== Mus musculus Ttc3 (E3 ubiquitin-protein ligase TTC3) [O88196] ==

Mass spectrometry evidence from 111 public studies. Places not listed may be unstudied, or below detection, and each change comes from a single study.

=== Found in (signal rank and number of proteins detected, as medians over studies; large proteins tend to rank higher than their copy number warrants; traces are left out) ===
  embryo head | #750 of 7400 (1 study)
  cortical neurons (Mus musculus with West Nile virus) | #1100 of 4800 (1 study)
  cortical GFP-negative cells | #1000 of 3900 (2 studies, 480 to 1600)
  round spermatids | #1300 of 5200 (1 study)
  hepatoma cells | #1700 of 8600 (1 study)
  primary neurons | #1900 of 9200 (1 study)
  cortical neurons | #1800 of 5800 (6 studies, 800 to 3400)
  B16-F10 cells | #2300 of 7400 (1 study)
  cortical astrocytes | #2200 of 6500 (1 study)
  C2C12 cells | #2400 of 7200 (1 study)
  neocortex | #2100 of 5100 (1 study)
  hypothalamus | #2400 of 6300 (5 studies, 240 to 3800)
  spinal cord neural stem cells | #2200 of 5400 (1 study)
  forebrain excitatory neurons | #2200 of 4700 (1 study)
  Th17 cells | #2500 of 6000 (1 study)
  thalamus | #3000 of 8800 (1 study)
  NSC-34 cells | #2700 of 6300 (1 study)
  hippocampal neurons | #3100 of 7300 (2 studies, 2900 to 3300)
  retina | #3100 of 6700 (4 studies, 1100 to 3200)
  dorsal root ganglion | #3500 of 8800 (2 studies, 3100 to 3900)
  hippocampus | #3100 of 6900 (6 studies, 2300 to 4500)
  cerebral cortex | #3000 of 6300 (7 studies, 1800 to 3900)
  cultured hippocampal neurons | #2600 of 4400 (1 study)
  striatum | #3600 of 7800 (3 studies, 1600 to 4900)
  anterior presomitic mesoderm | #3500 of 7500 (1 study)
  cancer-associated fibroblasts | #3000 of 5500 (1 study)
  neuroblastoma tumor | #3700 of 8200 (2 studies, 3000 to 4400)
  somites | #3600 of 7500 (1 study)
  brain | #3500 of 6900 (13 studies, middle half 3000 to 4100)
  NIH-3T3 cells | #3300 of 6200 (2 studies, 2800 to 3900)
  posterior presomitic mesoderm | #3700 of 7400 (1 study)
  spinal cord | #3600 of 6900 (1 study)
  prefrontal cortex | #3400 of 6200 (3 studies, 2900 to 3800)
  embryonic fibroblasts | #3600 of 6900 (9 studies, middle half 3200 to 4600)
  head | #3300 of 5800 (1 study)
  N9 microglia | #3500 of 6300 (1 study)
  embryonic cerebral cortex | #3500 of 6200 (2 studies, 2600 to 4400)
  podocytes | #4100 of 7400 (1 study)
  embryonic stem cells | #4100 of 7200 (1 study)
  E0771 cells | #3800 of 6000 (1 study)
  embryo | #3800 of 5700 (1 study)
  tenocytes | #4000 of 6200 (1 study)
  CD8+ T cells | #4400 of 7700 (1 study)
  spermatocytes | #4200 of 7000 (1 study)
  fibroblasts | #4500 of 7900 (1 study)
  cerebellum | #4200 of 6700 (4 studies, 3400 to 4500)
  liver | #4600 of 8100 (2 studies, 3500 to 5700)
  pluripotent stem cells | #4300 of 7000 (1 study)
  Th2 cells | #4400 of 7200 (1 study)
  muscle stem cells | #4600 of 6900 (1 study)
  MIN6 cells | #5200 of 8300 (1 study)
  glomeruli | #5700 of 9700 (1 study)
  blood progenitor cells | #5300 of 8300 (1 study)
  spermatogonia | #5100 of 7300 (1 study)
  kidney | #6500 of 11000 (1 study)

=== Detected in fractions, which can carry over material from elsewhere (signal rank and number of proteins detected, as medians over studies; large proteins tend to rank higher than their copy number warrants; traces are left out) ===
  striatum, synaptic membranes | #460 of 3000 (1 study)

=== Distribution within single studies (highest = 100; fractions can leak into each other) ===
  brain 100, liver 53, kidney 36
  fractions of neural stem cells: cytosol 100, whole 64, nucleus 22

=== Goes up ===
  24 h starvation vs untreated [cultured Kras-driven mouse cancer cells (PMXS vector control line)]: 1.4x (n=3)
  CD3/CD28 activation for 48 h vs non-stimulated, empty vector [primary CD4+ T cells from mice transduced with an empty vector]: quantified only in Control 48 h (n=4)
  CD3/CD28 stimulation for 48 h vs not stimulated, Foxk1 knockout [CD8+ T cells from wild-type mice]: 2.4x (n=4)
  72 h vs 0 h [mouse embryonic stem cell-derived gastruloids]: 2x (n=3)
  96 h vs 0 h [mouse embryonic stem cell-derived gastruloids]: 2.6x (n=3)
  120 h vs 0 h [mouse embryonic stem cell-derived gastruloids]: 2.8x (n=3)
  tirapazamine-resistant subline (kept in 5 µM tirapazamine) vs parental line [mouse MH22a hepatoma cells]: 1.4x (n=3)

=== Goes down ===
  5 uM corticosterone (24 h) vs medium control [mouse brain endothelial bEnd.3 cells]: 1.8x (n=5)
  4 weeks vs 1 week of age [brain of C57BL/6J mice]: 2.3x (n=9)
  CYLD-deficient vs wild-type, day 3 of reprogramming [mouse embryonic fibroblasts and early iPSC colonies during reprogramming with Yamanaka factors]: 1.7x (n=3)
  450 mOsm/l medium vs 350 mOsm/l control, both at 37 °C [quiescent primary lung fibroblasts from mice, grown to confluence in culture]: 2x (n=2)
  osmotic stress (sucrose 450 mosm/L, 24 h) vs control medium, both mock transfected [mouse embryonic fibroblast (MEF) cells]: 3x (n=5)
  osmotic stress (sucrose 450 mosm/L, 24 h) vs control medium, both Bpgm knockdown [mouse embryonic fibroblast (MEF) cells]: 3.4x (n=5)
  early diplotene vs late pachytene spermatocytes [sorted male germ cells from mouse testis]: 1.8x (n=3)

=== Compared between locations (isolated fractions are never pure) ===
  cerebellum vs hippocampus, males [Mus musculus synaptic membranes]: 1.6x lower (n=4)
  kidney vs brain [Mus musculus]: 2.8x lower (n=2)
  liver vs brain [Mus musculus]: 1.9x lower (n=2)
  nucleus vs whole cell input [mouse neural stem cells]: 2.7x lower (n=4)
  nucleus vs cytosol [mouse neural stem cells]: 3.9x lower (n=4)

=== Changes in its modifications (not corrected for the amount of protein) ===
  S1060 phosphorylation (O88196): chronic insulin vs untreated, both insulin-stimulated [mouse 3T3-L1 adipocytes differentiated in culture]: 1.9x lower (n=4)
  S1060 phosphorylation (O88196): dexamethasone vs untreated, both insulin-stimulated [mouse 3T3-L1 adipocytes differentiated in culture]: 2x lower (n=4)
  S1060 phosphorylation (O88196): dexamethasone vs untreated, both unstimulated [mouse 3T3-L1 adipocytes differentiated in culture]: 2.1x lower (n=4)
  S1060 phosphorylation (O88196): HBSS starvation (1 h) vs fed DMEM, in ULK1-re-expressing cells [ULK1/ULK2 double knockout mouse embryonic fibroblasts]: 1.6x higher (n=5)
  S1816 phosphorylation (O88196): pilocarpine-induced status epilepticus vs mock treatment, both 4 h after, diazepam given to both [hippocampus of adult male C57BL/6N mice]: 1.4x lower (n=4)